**Regucalcin (RGN) in Bos taurus**

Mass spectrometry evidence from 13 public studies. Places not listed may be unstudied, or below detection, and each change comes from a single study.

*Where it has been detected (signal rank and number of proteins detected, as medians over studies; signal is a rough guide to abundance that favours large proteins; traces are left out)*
liver; #4 of 720 (1 study)
corpus luteum; #56 of 1700 (1 study)
rumen wall; #67 of 560 (1 study)
blood serum; #100 of 400 (1 study)
testis; #430 of 4400 (1 study)
foodcrust; #150 of 230 (1 study)
cumulus cells; #500 of 2100 (1 study)
anterior pituitary; #1200 of 3800 (1 study)
kidney; #1500 of 5200 (1 study)
arcuate nucleus; #1400 of 4300 (1 study)
submandibular gland; #2100 of 3100 (1 study)

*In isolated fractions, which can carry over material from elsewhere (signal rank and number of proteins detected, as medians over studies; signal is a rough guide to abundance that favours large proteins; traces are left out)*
liver, membranes; #120 of 1000 (1 study)
fetal bovine serum, small extracellular vesicles; #150 of 800 (1 study)
blood serum, filter-retained particles; #270 of 1100 (1 study)

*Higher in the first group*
corpus luteum of German Fleckvieh dairy cows; estrous cycle day 8-12 vs day 5-7: 1.7x (n=8)